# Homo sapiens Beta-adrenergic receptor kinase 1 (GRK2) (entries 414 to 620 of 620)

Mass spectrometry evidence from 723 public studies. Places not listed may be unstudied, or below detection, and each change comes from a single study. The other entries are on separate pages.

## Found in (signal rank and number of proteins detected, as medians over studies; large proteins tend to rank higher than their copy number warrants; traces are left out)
• iPS cells — #3900 of 7100 (2 studies, 3000 to 4700)
• pluripotent stem cells — #3400 of 5600 (1 study)
• SU.86.86 cells — #4100 of 7900 (1 study)
• NCI-H292 cells — #3500 of 6000 (1 study)
• osteosarcoma cells — #3900 of 7100 (1 study)
• HMC3 cells — #4100 of 8100 (2 studies, 3200 to 5100)
• NT2-D1 cells — #3300 of 5000 (1 study)
• embryonic stem cells — #4200 of 8100 (4 studies, 4000 to 4600)
• LX-2 cells — #4000 of 7300 (2 studies, 3300 to 4600)
• left atrium — #3400 of 5300 (1 study)
• exocrine pancreas parenchyma — #3600 of 5900 (1 study)
• U251 cells — #3800 of 6600 (2 studies, 3700 to 3900)
• D283 Med cells — #4600 of 9600 (1 study)
• gastric cancer cell lines — #4100 of 7500 (1 study)
• HepG2 cells — #4200 of 7800 (11 studies, middle half 3800 to 4300)
• kidney tubules — #3300 of 5000 (1 study)
• jejunal enterocytes — #3700 of 6200 (1 study)
• A549 cells — #4000 of 7100 (12 studies, middle half 3300 to 4700)
• stem cell-derived cerebral organoids — #3600 of 5600 (1 study)
• OVCAR-3 cells — #4500 of 8700 (2 studies, 3900 to 5100)
• MDA-MB-231-LM2 cells — #3600 of 5600 (1 study)
• neural progenitor cells — #4200 of 7500 (2 studies, 3000 to 5400)
• fibroblasts — #4100 of 7000 (2 studies, 3500 to 4700)
• 1321N1 cells — #5100 of 11000 (1 study)
• BT-20 cells — #3800 of 6000 (2 studies, 2700 to 4900)
• iPSC-derived cardiomyocytes — #4000 of 6500 (3 studies, 3400 to 4000)
• bronchial epithelial cells (Homo sapiens with Severe acute respiratory syndrome coronavirus 2) — #3600 of 5400 (1 study)
• left ventricle — #3900 of 6100 (2 studies, 3300 to 4500)
• IMR-90 cells — #4300 of 7500 (1 study)
• 1BR3-hTERT cells — #4300 of 7400 (1 study)
• iPSC-derived myoblasts — #3800 of 5700 (1 study)
• BT-549 cells — #4200 of 7000 (3 studies, 2600 to 4200)
• A549-hACE2 cells (Homo sapiens with Severe acute respiratory syndrome coronavirus 2) — #4100 of 6700 (1 study)
• articular chondrocytes — #4300 of 7200 (1 study)
• cancer-associated fibroblasts — #4100 of 6700 (2 studies, 3600 to 4700)
• SK-N-BE(2) cells (Homo sapiens with Human alphaherpesvirus 3) — #3800 of 5600 (1 study)
• PEO1 cells — #4000 of 6300 (1 study)
• A549-hACE2 cells — #4200 of 6700 (1 study)
• Calu-3 cells (Homo sapiens with Severe acute respiratory syndrome coronavirus 2) — #4400 of 7400 (3 studies, 3000 to 4400)
• SKOV3-IP1 cells — #4000 of 6300 (1 study)
• Flp-In 293 cells — #4500 of 7700 (1 study)
• neural stem cells — #4700 of 8400 (2 studies, 3800 to 5600)
• embryoid bodies — #4400 of 7200 (1 study)
• liver spheroids — #4000 of 5900 (1 study)
• HFFF-TERT fibroblasts (Homo sapiens with Human betaherpesvirus 5) — #4600 of 7800 (1 study)
• EA.hy926 cells — #4600 of 7900 (2 studies, 4600 to 4700)
• OV231 cells — #4400 of 7200 (1 study)
• luminal progenitor cells — #4000 of 5800 (1 study)
• BJ-5ta cells — #4300 of 6400 (1 study)
• A549 cells (Homo sapiens with Influenza A virus) — #5200 of 8800 (2 studies, 4900 to 5400)
• skin tumor — #4400 of 6500 (1 study)
• EBC-1 cells — #4600 of 7100 (1 study)
• T-REx-293 cells — #4700 of 7100 (2 studies, 3600 to 5700)
• foreskin fibroblasts — #4800 of 7200 (1 study)
• fibroblasts (Homo sapiens with Human betaherpesvirus 5) — #4700 of 6900 (1 study)
• MFM223 and MDA-MB-231 cells — #4800 of 6900 (1 study)
• A-498 cells — #4900 of 7400 (1 study)
• WM239A cells — #4900 of 7200 (1 study)
• MD55A3 cells — #5100 of 7700 (1 study)
• iPSC-derived retinal pigment epithelium — #5200 of 7600 (1 study)
• ARPE-19 cells — #5600 of 8300 (1 study)
• KYSE-270 cells — #5600 of 8300 (1 study)

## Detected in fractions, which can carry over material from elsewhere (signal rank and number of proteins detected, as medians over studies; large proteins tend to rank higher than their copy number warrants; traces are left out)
• primary NK cells, extracellular vesicles — #250 of 1700 (1 study)
• BLaER1 cells, chromatin — #760 of 4800 (1 study)
• K562 cells, NP-40-soluble fraction — #920 of 5400 (1 study)
• MOLM-14 cells, extracellular vesicles — #680 of 2800 (1 study)
• MDS-L cells, nucleus — #650 of 2400 (1 study)
• Jurkat cells, extracellular vesicles — #910 of 4100 (2 studies, 880 to 930)
• KG-1a cells, SMA-resistant membranes — #760 of 2700 (1 study)
• Huh7 cells, cytoplasm — #1500 of 5700 (1 study)
• angular gyrus, sarkosyl-insoluble fraction — #1800 of 7500 (1 study)
• HEK293F cells, cytoplasm — #1700 of 5700 (1 study)

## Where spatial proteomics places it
• actin cytoskeleton, cytosol — HEK293 cells
• cytosol — THP-1 cells
• nucleus (UniProt gives cytoplasm and cell membrane) — CFBE41o- cells

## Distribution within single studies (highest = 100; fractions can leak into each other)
• haematopoietic and lymphoid cancer cell lines 100, large intestine cancer cell lines 43, pleura cancer cell lines 35, breast cancer cell lines 35, down to biliary tract cancer cell lines 17
• HCC1419 cells 100, MCF7 cells 81, T47D cells 70, HCC38 cells 62, down to BT-20 cells 47
• Kupffer cells 100, liver sinusoidal endothelial cells 24, hepatic stellate cells 5
• HT-29 cells 100, induced pluripotent stem cells 47, RKO cells 36
• REH cells cell surface 100, TOM-1 cells cell surface 67, SUP-B15 cells cell surface 58, KOPN-8 cells cell surface 42, down to BV-173 cells cell surface 20
• MDA-MB-415 cells 100, MCF7 cells 32, HCC1937 cells 12, BT-20 cells 12, down to T47D cells 8
• ME-1 cells 100, OCI-AML2 cells 63, NB4 cells 63, KG-1a cells 60, down to HEL92.1.7 cells 20
• COG-LL-355h cells 100, NALL-1 cells 100, KOPN-8 cells 85, ALL-PO cells 82, down to MOLT-4 cells 36
• TT cells 100, COR-L24 cells 99, SU.86.86 cells 38, KYSE-270 cells 12
• Jurkat cells 100, CAL-33 cells 26, HEK293T cells 21, SK-N-AS cells 21
• HCT116 cells 100, HEK293T cells 75, U2OS cells 64, RPE1 cells 48
• SNU-387 cells 100, Huh7 cells 89, Hep3B cells 52, PH5CH hepatocytes 24, down to HuH-6 cells 15
• Jurkat cells 100, NCI-H1975 cells 90, MCF7 cells 60, K562 cells 48, down to SK-MEL-2 cells 12
• Panc 10.05 cells 100, PANC-1 cells 75, AsPC-1 cells 68, SW1990 cells 62, down to MIA PaCa-2 cells 56
• Jurkat cells 100, LNCaP cells 20, HEK293 cells 18, MCF7 cells 16, down to HepG2 cells 6
• SNU-387 cells 100, Huh7 cells 90, Hep3B cells 53, PH5CH cells 24, down to Huh-6 cells 16
• fractions of neural stem cells: cytosol 100, whole 74, nucleus 39
• NOMO-1 cells 100, MOLM-16 cells 78, K562 cells 16

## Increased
• 22Rv1 prostate cancer cells vs benign RWPE-1 cells, both in MEM — human 22Rv1 prostate cancer cells vs human RWPE-1 benign prostate epithelial cells — 1.7-fold (n=3)
• triple-negative breast tumor vs matched adjacent non-tumor tissue — surgically resected breast tissue from patients with triple-negative breast cancer — 1.5-fold (n=9)
• SARS-CoV-2 infection (24 h) vs mock — human Calu-3 cells — 1.5-fold (n=3)
• day 70 vs day 0 of differentiation — human cerebral organoids derived from stem cells — 1.4-fold (n=4)
• 48 h after BCR stimulation vs before stimulation — primary chronic lymphocytic leukemia B cells from peripheral blood of patients, cultured ex vivo — 1.6-fold (n=6)
• cortical organoids (IDMA medium) vs undifferentiated iPSCs — 10-week cortical organoids differentiated from human induced pluripotent stem cells vs human induced pluripotent stem cells (UCLiOO017-A-1 line) — 2.7-fold (n=3)
• cortical organoids (BrainPhys medium) vs undifferentiated iPSCs — 10-week cortical organoids differentiated from human induced pluripotent stem cells vs human induced pluripotent stem cells (UCLiOO017-A-1 line) — 2.2-fold (n=3)
• toxic epidermal necrolysis vs healthy skin — pan-cytokeratin-positive keratinocytes laser-microdissected from FFPE skin biopsies of people — 1.7-fold (n=5)
• OX40L overexpression vs wild type — human HEK293T cells — quantified only in OX40L cells (n=4)
• MG132 vs DMSO in complete medium — human HEK293T cells — 1.9-fold (n=4)
• MG132 vs DMSO in cysteine-free medium — human HEK293T cells — 3.2-fold (n=4)
• miR-940 overexpression vs control pre-miR transfection — human HT-1080 fibrosarcoma cells — 1.6-fold (n=4)
• day 2 vs day 0 of neuronal differentiation — H9 human embryonic stem cells differentiating into induced neurons by NGN2 induction — 1.3-fold (n=2)
• day 8 vs day 0 of neuronal differentiation — H9 human embryonic stem cells differentiating into induced neurons by NGN2 induction — 1.7-fold (n=2)
• day 10 vs day 0 of neuronal differentiation — H9 human embryonic stem cells differentiating into induced neurons by NGN2 induction — 1.7-fold (n=2)
• day 12 vs day 0 of neuronal differentiation — H9 human embryonic stem cells differentiating into induced neurons by NGN2 induction — 1.6-fold (n=2)
• 9 days of differentiation vs undifferentiated iPSCs — human iPSC-derived NGN2-induced glial-free excitatory neurons (igNeurons) differentiated from iPSCs — 1.5-fold (n=3)
• day 40 neurons vs undifferentiated iPSCs — human iPSC-derived NGN2-induced glial-free excitatory neurons (igNeurons) differentiated from iPSCs — 3.2-fold (n=3)
• day 7 of neuronal induction vs undifferentiated iPSCs — human iPSC-derived cells carrying doxycycline-inducible NGN2, cultured feeder-free — 1.6-fold (n=3)
• day 14 of neuronal induction vs undifferentiated iPSCs — human iPSC-derived cells carrying doxycycline-inducible NGN2, cultured feeder-free — 1.9-fold (n=3)
• day 60 vs day 5 of maturation, cTnC D65A mutant — human iPSC-derived cardiomyocytes — 5.4-fold (n=3)
• day 10 of neuronal differentiation vs undifferentiated iPSCs — human KOLF2.1J iPSCs differentiated into neurons in culture — 1.7-fold (n=5)
• day 14 of neuronal differentiation vs undifferentiated iPSCs — human KOLF2.1J iPSCs differentiated into neurons in culture — 2.3-fold (n=5)
• day 21 of neuronal differentiation vs undifferentiated iPSCs — human KOLF2.1J iPSCs differentiated into neurons in culture — 2.4-fold (n=5)
• day 28 of neuronal differentiation vs undifferentiated iPSCs — human KOLF2.1J iPSCs differentiated into neurons in culture — 2.2-fold (n=5)
• ATP6V1E1 knockdown vs non-targeting control — lysosomes isolated by Lyso-IP from human K562 CRISPRi cells (total lysosomal extract) — 1.3-fold (n=3)
• LNCaP prostate cancer cells vs benign RWPE-1 cells, both in MEM — human LNCaP prostate cancer cells vs human RWPE-1 benign prostate epithelial cells — 3.2-fold (n=3)
• day 15 of differentiation vs day 0, wild type — human LUHMES cells differentiated towards neurons in culture — 2.4-fold (n=3)
• pancreatic ductal adenocarcinoma vs normal — formalin-fixed paraffin-embedded pancreas tissue from people — 1.7-fold (n=9)
• PC3 prostate cancer cells vs benign RWPE-1 cells, both in MEM — human PC3 prostate cancer cells vs human RWPE-1 benign prostate epithelial cells — 2.4-fold (n=3)
• differentiated vs undifferentiated, wild type — human SH-SY5Y neuroblastoma cells — 1.5-fold (n=3)
• periprosthetic joint infection vs non-infectious arthroplasty failure — sonicate fluid from arthroplasty components removed at revision surgery from people — 4.1-fold (n=24)
• 1 nM R1881 for 28 h vs DMSO — human VCaP prostate cancer cells after 2 days in hormone-deprived medium — 1.8-fold (n=3)
• reconditioning with whole blood vs decellularized — tissue-engineered human veins — 1.5-fold (n=15)

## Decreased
• PeS-9 (4 µM, 4 h) vs DMSO vehicle — human 22Rv1 prostate cancer cells — 1.8-fold (n=3)
• PeS-9 (4 µM, 48 h) vs DMSO vehicle — human 22Rv1 prostate cancer cells — 2.3-fold (n=3)
• CR-1-31-B (10 nM, 36 h) vs DMSO — human A375 melanoma cells — 2.2-fold (n=4)
• EBV infection (4 days) vs uninfected — primary B cells isolated from human peripheral blood and cultured — 1.4-fold (n=3)
• EBV infection (7 days) vs uninfected — primary B cells isolated from human peripheral blood and cultured — 1.5-fold (n=3)
• EBV infection (14 days) vs uninfected — primary B cells isolated from human peripheral blood and cultured — 1.6-fold (n=3)
• EBV infection (28 days) vs uninfected — primary B cells isolated from human peripheral blood and cultured — 1.6-fold (n=3)
• ML-792 (SUMOi) vs DMSO, 24 h after induction — chromatin fraction of human BLaER1 cells — 1.9-fold (n=3)
• RS-35d (20 µM, 24 h) vs DMSO vehicle — human BxPC-3 pancreatic ductal adenocarcinoma cells — 6.5-fold (n=3)
• interferon gamma (600 ng/ml, 48 h) vs DMSO vehicle control — colorectal cancer patient-derived organoid cells expanded in culture — 1.6-fold (n=3)
• 17-AAG vs DMSO, in wild-type cells — human cultured cell line — 2.4-fold (n=3)
• invasive carcinoma vs FOXJ1-negative epithelium — laser-microdissected epithelial cells from human fallopian tube lesions and high-grade serous carcinoma — 1.5-fold (n=6)
• hypoxia (1% O2, 1 week) vs normoxia (21% O2) — human HEK293 wild-type cells — 1.7-fold (n=3)
• chronic heat stress 39 °C for 1 day vs 37 °C, wild type — human HEK293T cells — 1.7-fold (n=3)
• PNPLA3-I148M vs wild-type PNPLA3 — human Hep3B hepatoma cells with endogenous PNPLA3 (HiBiT-tagged) — 1.5-fold (n=8)
• PNPLA3-I148M vs wild-type PNPLA3, both treated with oleic acid for 16 h — human Hep3B hepatoma cells with endogenous PNPLA3 (HiBiT-tagged) — 1.4-fold (n=8)
• HCMV infection (72 h) vs mock, in wild-type cells — human HFF-1 foreskin fibroblasts — 1.9-fold (n=4)
• Torin2 (24 h) vs DMSO — human HMC3 microglial cells — 1.6-fold (n=3)
• Inflachromene (5 days) vs untreated — proliferative early-passage human IMR90 lung fibroblasts — 1.5-fold (n=3)
• DMAG-17 (3 days) vs untreated — proliferative early-passage human IMR90 lung fibroblasts — 3.7-fold (n=3)
• day 5 vs day 0 of doxycycline-induced NGN3 differentiation — human NGN3-inducible iPSC-derived neurons (NGN3m line) differentiated in culture — quantified only in Day 0 (n=3)
• day 7 of differentiation vs day 0 iPSCs — human Ff-I01 iPSCs differentiated into hepatocyte-like cells in 2D culture — 1.4-fold (n=3)
• day 11 of differentiation vs day 0 iPSCs — human Ff-I01 iPSCs differentiated into hepatocyte-like cells in 2D culture — 1.4-fold (n=3)
• day 13 of differentiation vs day 0 iPSCs — human Ff-I01 iPSCs differentiated into hepatocyte-like cells in 2D culture — 1.6-fold (n=3)
• apical-out suspension culture vs Matrigel culture, both in differentiation medium for 6 days — human jejunal enteroids derived from adult stem cells — 4.3-fold (n=4)
• CTL019 CAR-T cells (3 days) vs no CAR-T cells, non-targeting control — human JeKo-1 mantle cell lymphoma cells with CRISPR activation — 1.8-fold (n=3)
• compound T (48 h) vs DMSO — human LNCaP cells — 1.7-fold (n=3)
• M1 macrophages vs monocytes — monocyte-derived myeloid cells from healthy human blood donors vs monocytes from healthy human blood donors — 2.2-fold (n=3)
• M2 macrophages vs monocytes — monocyte-derived myeloid cells from healthy human blood donors vs monocytes from healthy human blood donors — 2.6-fold (n=3)
• STARD7 shRNA knockdown vs control shRNA — human MCF7 breast cancer cells — 1.5-fold (n=3)
• 100 nM crenolanib vs DMSO control — extracellular vesicles secreted by human MOLM-14 acute myeloid leukemia cells — 1.5-fold (n=3)
• 10 nM crenolanib plus 50 nM HPI-1 vs DMSO control — extracellular vesicles secreted by human MOLM-14 acute myeloid leukemia cells — 1.4-fold (n=3)
• doxycycline-induced CDS2 knockout vs DMSO vehicle — human OMM2.5 uveal melanoma cells expressing Cas9 with a doxycycline-inducible CDS2 sgRNA — 1.5-fold (n=3)
• sotorasib (5 days) vs DMSO — human pancreatic ductal adenocarcinoma cells — 1.5-fold (n=3)
• 5 uM brequinar (24 h) vs DMSO — human PaTu-8902 pancreatic cancer cells — 1.5-fold (n=3)
• 500 nM brequinar (7 days) vs DMSO — human PaTu-8902 pancreatic cancer cells — 1.8-fold (n=3)
• 5 uM brequinar (7 days) vs DMSO — human PaTu-8902 pancreatic cancer cells — 3.1-fold (n=3)
• differentiation for 10 days vs undifferentiated, wild type — human SH-SY5Y neuroblastoma cells — 1.6-fold (n=3)
• ELX/TEZ/IVA treatment vs baseline before treatment — sputum of people with cystic fibrosis — 1.6-fold (n=23)
• FB23-2 (8 µM, 24 h) vs DMSO — patient-derived SU-DIPGXIII diffuse midline glioma cells — quantified only in DMSO control (n=3)
• PMA-differentiated M0 macrophages vs undifferentiated THP-1 monocytes — PMA-differentiated human THP-1 macrophages vs human THP-1 cells — 4.4-fold (n=3)
• temozolomide for 6 days vs untreated — human U251 glioblastoma cells under continuous temozolomide treatment — 1.9-fold (n=5)
• DON plus prostratin vs untreated — human U937 promonocytic cells — 1.3-fold (n=3)
• TBXT-inhibiting DARPin D4 vs control DARPin E3_5, both with non-targeting sgRNA — human UM-Chor1 chordoma cells expressing Cas9 — 1.9-fold (n=3)
• TBXT-inhibiting DARPin D4 vs control DARPin E3_5, both with IGFBP3 knockout — human UM-Chor1 chordoma cells expressing Cas9 — 1.9-fold (n=3)

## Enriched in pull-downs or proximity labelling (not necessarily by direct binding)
• RAF1-TurboID vs GFP-TurboID, both in full medium — streptavidin pull-downs of biotinylated proteins from human cells with doxycycline-inducible TurboID fusions — 2.8-fold (n=3)
• RAF1 catalytic domain-TurboID vs GFP-TurboID, both in full medium — streptavidin pull-downs of biotinylated proteins from human cells with doxycycline-inducible TurboID fusions — 4.1-fold (n=3)
• RAF1 catalytic domain-TurboID vs GFP-TurboID, both serum starved for 20 h — streptavidin pull-downs of biotinylated proteins from human cells with doxycycline-inducible TurboID fusions — 2.6-fold (n=3)
• RAF1 catalytic domain-TurboID vs GFP-TurboID, both amino acid starved for 30 min — streptavidin pull-downs of biotinylated proteins from human cells with doxycycline-inducible TurboID fusions — 2.5-fold (n=3)
• HA-miniTurboID-DPP9 pull-down vs DPP9 knockout cells without bait — streptavidin pull-downs of biotinylated proteins from human HEK293 DPP9 knockout Flp-In T-REx cells — quantified only in mTB-DPP9 bait (n=3)
• TurboID::SQSTM1 pull-down vs TurboID alone — streptavidin pull-downs of biotinylated proteins from human HEK-293T cells transduced with lentiviral constructs — 8.6-fold (n=4)
• 1 µM XO44 probe vs no probe (DMSO only) — XO44 probe pull-downs from human MV4-11 cells — 3.3-fold (n=2)

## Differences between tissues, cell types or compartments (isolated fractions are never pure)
• density fraction 7 (mitochondria-enriched EVs) vs fraction 4 (endo-lysosomal-enriched EVs) — extracellular vesicles isolated by density gradient from postmortem brain tissue of individuals with Alzheimer's disease — 1.6-fold lower (n=8)
• immune-enriched vs tumor-enriched cellular neighborhood — archival FFPE triple-negative breast cancer tissue, laser-microdissected cellular neighborhoods — 1.5-fold higher (n=4)
• nucleus vs cytosol, resting cells — Homo sapiens CD4+ T cells — 3.7-fold lower (n=3)
• membrane/organelle fraction vs cytosol, resting cells — Homo sapiens CD4+ T cells — 2.4-fold lower (n=3)
• isolated cerebral vessels vs bulk cortical tissue — cortical brain tissue of healthy adult humans — 2.5-fold lower (n=4)
• nuclear fraction vs cytoplasmic fraction — Homo sapiens HEK293F cells — 3.8-fold lower (n=4)
• microsomes vs cell lysate — human HEK293T cells expressing cleavable epitope-tagged REEP5 — 1.6-fold lower (n=3)
• HT-29 cells vs iPSCs — Homo sapiens — 2.1-fold higher (n=3)
• neurites vs somata, wild-type ZNF804A — Homo sapiens iPSC-derived cortical neurons — 1.8-fold higher (n=5)
• low-density vs normal-density neutrophils, both from G-CSF-treated donors — Homo sapiens — 1.7-fold higher (n=6)
• monocytes vs CD8+ T cells — Homo sapiens — 1.6-fold higher (n=4)
• nucleus vs cytosol — human neural stem cells — 2.3-fold lower (n=4)
• skull vs pelvis — Homo sapiens — 1.5-fold lower (n=15)
• skull vs vertebra — Homo sapiens — 1.5-fold lower (n=15)
• white matter vs cortex in control brain — laser-microdissected formalin-fixed post-mortem human brain tissue — 14-fold lower (n=3)

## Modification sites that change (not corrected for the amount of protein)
• S670 phosphorylation (P25098): MRTX1257 (72 h) vs DMSO — human NCI-H358 lung cancer cells — 1.5-fold lower (n=4)
• S670 phosphorylation (P25098): 10% serum (10 min) vs untreated — human HaCaT cells — 1.6-fold lower (n=4)
• S670 phosphorylation (P25098): Salmonella infection (30 min) vs uninfected — human HCT116 cells — 2.4-fold higher (n=3)
• S670 phosphorylation (P25098): Salmonella infection (2 h) vs uninfected — human HCT116 cells — 1.5-fold higher (n=3)
• S670 phosphorylation (P25098): Salmonella infection for 2 h vs 30 min — human HCT116 cells — 1.7-fold lower (n=3)
• S670 phosphorylation (P25098): activation for 6 h vs unstimulated — human Jurkat T cells — 2.2-fold higher (n=3)
• S670 phosphorylation (P25098): 500 nM HSND80 (24 h) vs DMSO — human MDA-MB-231 breast cancer cells — 1.8-fold lower (n=4)
• S670 phosphorylation (P25098): DYRK1B-SFB overexpression (doxycycline, 36 h) vs DYRK1B control line — human RPE1 epithelial cells — 1.5-fold higher (n=2)
• S670 phosphorylation (P25098): SCF (30 min) vs untreated — human skin-derived mast cells cultured from skin — 1.9-fold higher (n=3)
• S670 phosphorylation (P25098): SCF (30 min) vs untreated — human skin-derived mast cells cultured from foreskin tissue — 1.9-fold higher (n=3)
• S670 phosphorylation (P25098): LB-100 (4 µM, 12 h) vs untreated — human SW-480 colorectal adenocarcinoma cells — 1.6-fold higher (n=4)
• S670 phosphorylation (P25098): lipid-tethered Siglec-9 glycopolypeptide vs vehicle, both with LPS for 5 min — CMAS knockout THP-1 macrophages stimulated with LPS — 2.7-fold higher (n=3)
• S685 phosphorylation (P25098): Prostetin (250 nM, 1 h) vs DMSO, both stimulated with bFGF — human D425 medulloblastoma cells — 1.4-fold lower (n=3)